PCCB (Propionyl-CoA carboxylase beta chain, mitochondrial) in Sus scrofa

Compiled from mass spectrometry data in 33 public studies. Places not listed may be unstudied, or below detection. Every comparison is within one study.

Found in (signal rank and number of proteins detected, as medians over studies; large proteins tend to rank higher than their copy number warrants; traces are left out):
right ventricle | rank 230 of 5000 (1 study)
left ventricle | rank 230 of 5000 (1 study)
left atrium | rank 250 of 5200 (1 study)
heart | rank 150 of 1400 (1 study)
right atrium | rank 300 of 5200 (1 study)
kidney | rank 240 of 3300 (1 study)
anterior pituitary cells | rank 410 of 6400 (1 study)
liver | rank 240 of 1500 (1 study)
heart | rank 280 of 1700 (3 studies, 260 to 450)
granulosa cells | rank 580 of 4300 (1 study)
heart left ventricle | rank 440 of 2400 (2 studies, 360 to 520)
liver | rank 550 of 3700 (2 studies, 240 to 860)
pancreas | rank 880 of 6500 (2 studies, 320 to 1400)
stomach fundus | rank 600 of 2400 (1 study)
bladder urothelium | rank 320 of 490 (1 study)
cecum | rank 850 of 3500 (1 study)
lung | rank 1100 of 6100 (1 study)
distal colon | rank 860 of 3200 (1 study)
ileum | rank 880 of 3300 (1 study)
fermented sausage (Sus scrofa with Lactococcus lactis) | rank 680 of 1900 (1 study)
caudate nucleus | rank 1100 of 5100 (1 study)
pancreatic ductal organoids | rank 1500 of 8300 (1 study)
longissimus dorsi muscle | rank 1200 of 5100 (1 study)
endometrium | rank 1200 of 5100 (1 study)
cerebral cortex | rank 1200 of 4600 (1 study)
vocal fold | rank 740 of 1600 (1 study)
proximal colon | rank 1200 of 3500 (1 study)
skeletal muscle | rank 1200 of 3000 (1 study)
glomerulus | rank 830 of 1400 (1 study)
stomach pylorus | rank 1200 of 3000 (1 study)
adenohypophysis | rank 1200 of 2600 (1 study)
skeletal muscle (upper arm) | rank 1100 of 1600 (1 study)
skeletal muscle (thigh) | rank 1200 of 1700 (1 study)
lung | rank 2000 of 4600 (1 study)
duodenum | rank 1700 of 3500 (1 study)
jejunum | rank 1800 of 3500 (1 study)
breast | rank 1500 of 2200 (1 study)
peripheral blood mononuclear cells | rank 1900 of 2800 (1 study)

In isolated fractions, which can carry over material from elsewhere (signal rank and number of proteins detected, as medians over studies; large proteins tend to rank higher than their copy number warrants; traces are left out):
liver, microsomes | rank 50 of 1600 (1 study)
liver, cytosol | rank 260 of 1300 (1 study)
liver, microsomes | rank 360 of 1800 (1 study)

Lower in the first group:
backfat of Ningxiang barrow pigs | 240 days vs 60 days of age | 1.3x (n=3)
backfat of Ningxiang barrow pigs | 360 days vs 60 days of age | 1.5x (n=3)
liver microsomes of Göttingen minipigs | postnatal day 28 vs adult | 1.6x (n=4)
liver microsomes of Göttingen minipigs | postnatal day 7 vs adult | 2.3x (n=4)
liver microsomes of Göttingen minipigs | postnatal day 3 vs adult | 2.8x (n=4)
liver microsomes of Göttingen minipigs | postnatal day 1 vs adult | 2.9x (n=4)
liver microsomes of Göttingen minipigs | gestational day 108 vs adult | 2.2x (n=4)
longissimus dorsi muscle of small-body Lijiang pigs | 6 months vs 0 months old, small-body Lijiang pigs | 1.8x (n=3)
skeletal muscle (tibialis cranialis) of 3.5-month-old pigs | Duchenne muscular dystrophy model (DMD exon 52 deletion) vs wild type | 1.6x (n=3)